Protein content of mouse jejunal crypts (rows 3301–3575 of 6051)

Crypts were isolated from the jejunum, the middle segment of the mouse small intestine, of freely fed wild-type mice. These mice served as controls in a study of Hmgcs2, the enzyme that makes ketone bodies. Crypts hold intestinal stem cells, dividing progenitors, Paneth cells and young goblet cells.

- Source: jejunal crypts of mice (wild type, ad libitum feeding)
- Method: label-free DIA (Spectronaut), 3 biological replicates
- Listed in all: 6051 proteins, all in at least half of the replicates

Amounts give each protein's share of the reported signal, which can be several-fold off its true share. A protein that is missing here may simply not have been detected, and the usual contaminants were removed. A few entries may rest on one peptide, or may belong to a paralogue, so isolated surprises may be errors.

- Maip1, m-AAA protease-interacting protein 1, mitochondrial: 37 ppm
- Nudcd3, NudC domain-containing protein 3: 37 ppm
- Sec14l2, SEC14-like protein 2: 37 ppm
- Mrpl19, Large ribosomal subunit protein bL19m: 37 ppm
- Nemf, Ribosome quality control complex subunit NEMF: 37 ppm
- Exosc3, Exosome complex component RRP40: 37 ppm
- Nagk, N-acetyl-D-glucosamine kinase: 37 ppm
- Rbks, Ribokinase: 37 ppm
- Edc3, Enhancer of mRNA-decapping protein 3: 37 ppm
- Dnmbp, Dynamin-binding protein: 37 ppm
- Pafah2, Platelet-activating factor acetylhydrolase 2, cytoplasmic: 37 ppm
- Lias, Lipoyl synthase, mitochondrial: 37 ppm
- Nat2, Arylamine N-acetyltransferase 2: 37 ppm
- Jagn1, Protein jagunal homolog 1: 37 ppm
- Mfn2, Mitofusin-2: 37 ppm
- Stard7, StAR-related lipid transfer protein 7, mitochondrial: 37 ppm
- Tmub1, Transmembrane and ubiquitin-like domain-containing protein 1: 37 ppm
- Sel1l3, Protein sel-1 homolog 3: 37 ppm
- Mre11, Double-strand break repair protein MRE11: 37 ppm
- Alg11, GDP-Man:Man(3)GlcNAc(2)-PP-Dol alpha-1,2-mannosyltransferase: 37 ppm
- Wdr55, WD repeat-containing protein 55: 37 ppm
- Ppil3, Peptidyl-prolyl cis-trans isomerase-like 3: 37 ppm
- Sec16b, Protein transport protein Sec16B: 37 ppm
- Grsf1, G-rich sequence factor 1: 37 ppm
- Wdr18, WD repeat-containing protein 18: 37 ppm
- Htatip2, Protein HTATIP2: 37 ppm
- Rptor, Regulatory-associated protein of mTOR: 37 ppm
- Agpat4, 1-acyl-sn-glycerol-3-phosphate acyltransferase delta: 37 ppm
- Gvin1, Interferon-induced very large GTPase 1: 37 ppm
- Slc44a1, Choline transporter-like protein 1: 37 ppm
- Dmap1, DNA methyltransferase 1-associated protein 1: 37 ppm
- Ttc38, Tetratricopeptide repeat protein 38: 37 ppm
- Rnasel, 2-5A-dependent ribonuclease: 37 ppm
- Pds5b, Sister chromatid cohesion protein PDS5 homolog B: 37 ppm
- Kifc1, Kinesin-like protein KIFC1: 37 ppm
- Chchd7, Coiled-coil-helix-coiled-coil-helix domain-containing protein 7: 37 ppm
- Plscr1, Phospholipid scramblase 1: 37 ppm
- Stam2, Signal transducing adapter molecule 2: 37 ppm
- Rsl24d1, Probable ribosome biogenesis protein RLP24: 37 ppm
- Specc1, Cytospin-B: 37 ppm
- Fabp6, Gastrotropin: 37 ppm
- Lnpep, Leucyl-cystinyl aminopeptidase: 37 ppm
- Ank3, Ankyrin-3: 37 ppm
- Trip10, Cdc42-interacting protein 4: 37 ppm
- Mep1a, Meprin A subunit alpha: 37 ppm
- A1cf, APOBEC1 complementation factor: 37 ppm
- Tapt1, Transmembrane anterior posterior transformation protein 1: 37 ppm
- Cand2, Cullin-associated NEDD8-dissociated protein 2: 37 ppm
- Tmem59, Transmembrane protein 59: 37 ppm
- Mmab, Corrinoid adenosyltransferase MMAB: 37 ppm
- Cdkn2aip, CDKN2A-interacting protein: 37 ppm
- Ubr4, E3 ubiquitin-protein ligase UBR4: 37 ppm
- Urod, Uroporphyrinogen decarboxylase: 37 ppm
- Poldip2, Polymerase delta-interacting protein 2: 36 ppm
- Llph, Protein LLP homolog: 36 ppm
- Kif21a, Kinesin-like protein KIF21A: 36 ppm
- Tollip, Toll-interacting protein: 36 ppm
- Scrn2, Secernin-2: 36 ppm
- Arhgdib, Rho GDP-dissociation inhibitor 2: 36 ppm
- Acbd5, Acyl-CoA-binding domain-containing protein 5: 36 ppm
- Arfgef3, Brefeldin A-inhibited guanine nucleotide-exchange protein 3: 36 ppm
- Hspb1, Heat shock protein beta-1: 36 ppm
- Arhgap12, Rho GTPase-activating protein 12: 36 ppm
- Map4, Microtubule-associated protein 4: 36 ppm
- Dnajc16, DnaJ homolog subfamily C member 16: 36 ppm
- Bche, Cholinesterase: 36 ppm
- Rab5c, Ras-related protein Rab-5C: 36 ppm
- Pdlim3, PDZ and LIM domain protein 3: 36 ppm
- Pigu, GPI-anchor transamidase component PIGU: 36 ppm
- Slc51b, Organic solute transporter subunit beta: 36 ppm
- Vamp4, Vesicle-associated membrane protein 4: 36 ppm
- Tsnax, Translin-associated protein X: 36 ppm
- Cog4, Conserved oligomeric Golgi complex subunit 4: 36 ppm
- Akr1e2, 1,5-anhydro-D-fructose reductase: 36 ppm
- Btnl1, Butyrophilin-like protein 1: 36 ppm
- Sppl2a, Signal peptide peptidase-like 2A: 36 ppm
- Dock1, Dedicator of cytokinesis protein 1: 36 ppm
- Nags, N-acetylglutamate synthase, mitochondrial: 36 ppm
- Oxnad1, Oxidoreductase NAD-binding domain-containing protein 1: 36 ppm
- Pitpnb, Phosphatidylinositol transfer protein beta isoform: 36 ppm
- Tk1, Thymidine kinase, cytosolic: 36 ppm
- Bspry, B box and SPRY domain-containing protein: 36 ppm
- Snx27, Sorting nexin-27: 36 ppm
- Golga4, Golgin subfamily A member 4: 36 ppm
- H2ac15, Histone H2A type 1-K: 36 ppm
- Cul1, Cullin-1: 36 ppm
- Gnpnat1, Glucosamine 6-phosphate N-acetyltransferase: 36 ppm
- Vrk3, Serine/threonine-protein kinase VRK3: 36 ppm
- Spout1, 28S rRNA (uridine-N(3))-methyltransferase: 36 ppm
- Usp33, Ubiquitin carboxyl-terminal hydrolase 33: 36 ppm
- Dnajc8, DnaJ homolog subfamily C member 8: 36 ppm
- Lsm14a, Protein LSM14 homolog A: 36 ppm
- Tmem238, Transmembrane protein 238: 36 ppm
- Pdlim7, PDZ and LIM domain protein 7: 36 ppm
- Ankfy1, Rabankyrin-5: 36 ppm
- Prrc2a, Protein PRRC2A: 36 ppm
- Vma22, Vacuolar ATPase assembly protein VMA22: 36 ppm
- Hsd3b7, 3 beta-hydroxysteroid dehydrogenase type 7: 36 ppm
- Araf, Serine/threonine-protein kinase A-Raf: 36 ppm
- Mocs1, Molybdenum cofactor biosynthesis protein 1: 36 ppm
- Msi2, RNA-binding protein Musashi homolog 2: 36 ppm
- Tnpo3, Transportin-3: 36 ppm
- Tpx2, Targeting protein for Xklp2: 36 ppm
- Nelfb, Negative elongation factor B: 36 ppm
- Ptdss1, Phosphatidylserine synthase 1: 36 ppm
- Inpp5b, Type II inositol 1,4,5-trisphosphate 5-phosphatase: 36 ppm
- Atp6v1g1, V-type proton ATPase subunit G 1: 36 ppm
- Fuca2, Plasma alpha-L-fucosidase: 36 ppm, found in 2 of 3
- Polr1d, DNA-directed RNA polymerases I and III subunit RPAC2: 36 ppm
- Trim14, Tripartite motif-containing protein 14: 36 ppm
- Nme3, Nucleoside diphosphate kinase 3: 36 ppm
- Aak1, AP2-associated protein kinase 1: 36 ppm
- Rab4b, Ras-related protein Rab-4B: 36 ppm
- Spryd7, SPRY domain-containing protein 7: 36 ppm
- Rhoc, Rho-related GTP-binding protein RhoC: 36 ppm
- Ergic2, Endoplasmic reticulum-Golgi intermediate compartment protein 2: 36 ppm
- Tbcd, Tubulin-specific chaperone D: 36 ppm
- P01843, Ig lambda-1 chain C region: 35 ppm
- Mvd, Diphosphomevalonate decarboxylase: 35 ppm
- Ccs, Copper chaperone for superoxide dismutase: 35 ppm
- Syvn1, E3 ubiquitin-protein ligase synoviolin: 35 ppm, found in 2 of 3
- Mcm3ap, Germinal-center associated nuclear protein: 35 ppm
- Rexo2, Oligoribonuclease, mitochondrial: 35 ppm
- Fam3a, Protein FAM3A: 35 ppm
- Ccdc86, Coiled-coil domain-containing protein 86: 35 ppm
- Ints1, Integrator complex subunit 1: 35 ppm
- Rbbp5, Retinoblastoma-binding protein 5: 35 ppm
- Pdss2, All trans-polyprenyl-diphosphate synthase PDSS2: 35 ppm
- Tmem41b, Transmembrane protein 41B: 35 ppm
- Patj, InaD-like protein: 35 ppm
- Mpp7, MAGUK p55 subfamily member 7: 35 ppm
- Vta1, Vacuolar protein sorting-associated protein VTA1 homolog: 35 ppm
- Arfgap1, ADP-ribosylation factor GTPase-activating protein 1: 35 ppm
- Pard6b, Partitioning defective 6 homolog beta: 35 ppm
- Slc25a45, Solute carrier family 25 member 45: 35 ppm
- Pla2g4a, Cytosolic phospholipase A2: 35 ppm
- Slc26a2, Sulfate transporter: 35 ppm
- Appl1, DCC-interacting protein 13-alpha: 35 ppm
- Gapvd1, GTPase-activating protein and VPS9 domain-containing protein 1: 35 ppm
- Tia1, Cytotoxic granule associated RNA binding protein TIA1: 35 ppm
- Faf1, FAS-associated factor 1: 35 ppm
- Fhl2, Four and a half LIM domains protein 2: 35 ppm
- Timm10b, Mitochondrial import inner membrane translocase subunit Tim10 B: 35 ppm
- Zc3h4, Zinc finger CCCH domain-containing protein 4: 35 ppm
- Yrdc, Threonylcarbamoyl-AMP synthase: 35 ppm
- COA4, Cytochrome c oxidase assembly factor 4 homolog, mitochondrial: 35 ppm, found in 2 of 3
- Plaat3, Phospholipase A and acyltransferase 3: 35 ppm
- Fahd2a, Oxaloacetate tautomerase Fahd2a, mitochondrial: 35 ppm
- Fastkd2, FAST kinase domain-containing protein 2, mitochondrial: 35 ppm
- Agpat3, 1-acyl-sn-glycerol-3-phosphate acyltransferase gamma: 35 ppm
- Zfand6, AN1-type zinc finger protein 6: 35 ppm
- Scyl2, SCY1-like protein 2: 35 ppm
- Cd9, CD9 antigen: 35 ppm
- Lss, Lanosterol synthase: 35 ppm
- Avl9, Late secretory pathway protein AVL9 homolog: 35 ppm
- Thoc2, THO complex subunit 2: 35 ppm
- Iap, Intestinal-type alkaline phosphatase: 35 ppm
- Specc1l, Cytospin-A: 35 ppm
- Hpgd, 15-hydroxyprostaglandin dehydrogenase [NAD(+)]: 35 ppm
- Babam2, BRISC and BRCA1-A complex member 2: 35 ppm
- Gmeb2, Glucocorticoid modulatory element-binding protein 2: 35 ppm
- Stk38l, Serine/threonine-protein kinase 38-like: 35 ppm
- B3glct, Beta-1,3-glucosyltransferase: 35 ppm
- Seh1l, Nucleoporin SEH1: 35 ppm
- Polr1f, DNA-directed RNA polymerase I subunit RPA43: 35 ppm
- Marcksl1, MARCKS-related protein: 35 ppm
- Srsf10, Serine/arginine-rich splicing factor 10: 35 ppm
- Uqcc1, Ubiquinol-cytochrome c reductase complex assembly factor 1: 34 ppm
- Cystm1, Cysteine-rich and transmembrane domain-containing protein 1: 34 ppm, found in 2 of 3
- Fzd5, Frizzled-5: 34 ppm
- Tmem115, Transmembrane protein 115: 34 ppm
- Gpx4, Phospholipid hydroperoxide glutathione peroxidase GPX4: 34 ppm
- Dus3l, tRNA-dihydrouridine(47) synthase [NAD(P)(+)]-like: 34 ppm
- Lactb, Serine beta-lactamase-like protein LACTB, mitochondrial: 34 ppm
- Ifitm2, Interferon-induced transmembrane protein 2: 34 ppm
- Fam83e, Protein FAM83E: 34 ppm
- Tmem30b, Cell cycle control protein 50B: 34 ppm
- Ppp4r2, Serine/threonine-protein phosphatase 4 regulatory subunit 2: 34 ppm
- Cd63, CD63 antigen: 34 ppm
- Soat1, Sterol O-acyltransferase 1: 34 ppm
- Arhgap18, Rho GTPase-activating protein 18: 34 ppm
- Slc35e1, Solute carrier family 35 member E1: 34 ppm
- Gga1, ADP-ribosylation factor-binding protein GGA1: 34 ppm
- Mad1l1, Mitotic spindle assembly checkpoint protein MAD1: 34 ppm
- Med25, Mediator of RNA polymerase II transcription subunit 25: 34 ppm
- Cnot2, CCR4-NOT transcription complex subunit 2: 34 ppm
- Ankmy2, Ankyrin repeat and MYND domain-containing protein 2: 34 ppm
- Shisa6, Protein shisa-6: 34 ppm, found in 2 of 3
- Gosr1, Golgi SNAP receptor complex member 1: 34 ppm
- Rnaseh2b, Ribonuclease H2 subunit B: 34 ppm
- Pcyt1a, Choline-phosphate cytidylyltransferase A: 34 ppm
- Fads2, Acyl-CoA 6-desaturase: 34 ppm
- Vdr, Vitamin D3 receptor: 34 ppm
- Il10rb, Interleukin-10 receptor subunit beta: 34 ppm
- Kpna6, Importin subunit alpha-7: 34 ppm
- Wdr26, WD repeat-containing protein 26: 34 ppm
- Mmaa, Methylmalonic aciduria type A homolog, mitochondrial: 34 ppm
- Klc2, Kinesin light chain 2: 34 ppm
- Polr1b, DNA-directed RNA polymerase I subunit RPA2: 34 ppm
- Ric8a, Chaperone Ric-8A: 34 ppm
- Polr1g, DNA-directed RNA polymerase I subunit RPA34: 34 ppm
- Wdr48, WD repeat-containing protein 48: 34 ppm
- Wdr11, WD repeat-containing protein 11: 34 ppm
- Agtrap, Type-1 angiotensin II receptor-associated protein: 34 ppm, found in 2 of 3
- Nudt2, Bis(5'-nucleosyl)-tetraphosphatase [asymmetrical]: 34 ppm
- Tradd, Tumor necrosis factor receptor type 1-associated DEATH domain protein: 34 ppm
- Igbp1, Immunoglobulin-binding protein 1: 34 ppm
- Casz1, Zinc finger protein castor homolog 1: 34 ppm
- Fmo4, Dimethylaniline monooxygenase [N-oxide-forming] 4: 34 ppm
- Ndc1, Nucleoporin NDC1: 34 ppm
- Srbd1, S1 RNA-binding domain-containing protein 1: 34 ppm
- Tfdp1, Transcription factor Dp-1: 34 ppm
- Fam83b, Protein FAM83B: 34 ppm
- Pctp, Phosphatidylcholine transfer protein: 34 ppm
- Med19, Mediator of RNA polymerase II transcription subunit 19: 34 ppm
- Ppm1a, Protein phosphatase 1A: 34 ppm
- Abcg8, ATP-binding cassette sub-family G member 8: 34 ppm
- Parp2, Poly [ADP-ribose] polymerase 2: 34 ppm
- Mcts1, Malignant T-cell-amplified sequence 1: 34 ppm
- Rere, Arginine-glutamic acid dipeptide repeats protein: 34 ppm
- Stk3, Serine/threonine-protein kinase 3: 34 ppm
- Fam32a, Protein FAM32A: 34 ppm
- Sp1, Transcription factor Sp1: 33 ppm
- Ergic3, Endoplasmic reticulum-Golgi intermediate compartment protein 3: 33 ppm
- Ppme1, Protein phosphatase methylesterase 1: 33 ppm
- Ca13, Carbonic anhydrase 13: 33 ppm
- Rbm5, RNA-binding protein 5: 33 ppm
- Amfr, E3 ubiquitin-protein ligase AMFR: 33 ppm
- Ascc3, Activating signal cointegrator 1 complex subunit 3: 33 ppm
- Imp4, U3 small nucleolar ribonucleoprotein protein IMP4: 33 ppm, found in 2 of 3
- Kdm8, Bifunctional peptidase and arginyl-hydroxylase JMJD5: 33 ppm
- B3gnt7, UDP-GlcNAc:betaGal beta-1,3-N-acetylglucosaminyltransferase 7: 33 ppm
- Tor1aip1, Torsin-1A-interacting protein 1: 33 ppm
- Ap3d1, AP-3 complex subunit delta-1: 33 ppm
- Nop14, Nucleolar protein 14: 33 ppm
- Mgst3, Glutathione S-transferase 3, mitochondrial: 33 ppm
- Golt1b, Vesicle transport protein GOT1B: 33 ppm
- Eif2b5, Translation initiation factor eIF2B subunit epsilon: 33 ppm
- Wdhd1, WD repeat and HMG-box DNA-binding protein 1: 33 ppm
- Plekha2, Pleckstrin homology domain-containing family A member 2: 33 ppm
- Ino80b, INO80 complex subunit B: 33 ppm
- Dcp1a, mRNA-decapping enzyme 1A: 33 ppm
- Esyt2, Extended synaptotagmin-2: 33 ppm
- Wipf1, WAS/WASL-interacting protein family member 1: 33 ppm
- Helb, DNA helicase B: 33 ppm
- Tmem160, Transmembrane protein 160: 33 ppm
- Sh3gl1, Endophilin-A2: 33 ppm
- Rbm27, RNA-binding protein 27: 33 ppm
- Vps4a, Vacuolar protein sorting-associated protein 4A: 33 ppm
- Utp15, U3 small nucleolar RNA-associated protein 15 homolog: 33 ppm
- Mt-Cyb, Cytochrome b: 33 ppm, found in 2 of 3
- Trmt5, tRNA (guanine(37)-N(1))-methyltransferase: 33 ppm
- Aspscr1, Tether containing UBX domain for GLUT4: 33 ppm
- Vac14, Protein VAC14 homolog: 33 ppm
- Tmem97, Sigma intracellular receptor 2: 33 ppm, found in 2 of 3
- Gpld1, Phosphatidylinositol-glycan-specific phospholipase D: 33 ppm
- Cep43, Centrosomal protein 43: 33 ppm
- Tbl1xr1, F-box-like/WD repeat-containing protein TBL1XR1: 33 ppm
- Mlxipl, Carbohydrate-responsive element-binding protein: 33 ppm
- Aip, AH receptor-interacting protein: 33 ppm
- Kpna1, Importin subunit alpha-5: 33 ppm
- Cavin1, Caveolae-associated protein 1: 33 ppm
- Cd47, Leukocyte surface antigen CD47: 33 ppm
- Vps26b, Vacuolar protein sorting-associated protein 26B: 33 ppm
- Adgrg7, Adhesion G-protein coupled receptor G7: 33 ppm
- Lsm5, U6 snRNA-associated Sm-like protein LSm5: 33 ppm
- Pmvk, Phosphomevalonate kinase: 33 ppm
- Asf1b, Histone chaperone ASF1B: 33 ppm
- Nckap1, Nck-associated protein 1: 33 ppm
- Rbm12, RNA-binding protein 12: 33 ppm
- Ppp6r1, Serine/threonine-protein phosphatase 6 regulatory subunit 1: 33 ppm
- Cnpy4, Protein canopy homolog 4: 33 ppm
- Fam83h, Protein FAM83H: 33 ppm
- Mansc1, MANSC domain-containing protein 1: 33 ppm
- Herpud1, Homocysteine-responsive endoplasmic reticulum-resident ubiquitin-like domain member 1 protein: 33 ppm